# Sus scrofa LOC100739741 (Cytochrome P450 2C8 isoform a)

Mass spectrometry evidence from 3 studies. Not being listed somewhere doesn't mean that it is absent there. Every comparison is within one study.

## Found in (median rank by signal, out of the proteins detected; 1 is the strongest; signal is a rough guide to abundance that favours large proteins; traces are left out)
* liver [rank 150 of 5600 (1 study)]
* kidney [rank 210 of 3300 (1 study)]
* glomerulus [rank 710 of 1400 (1 study)]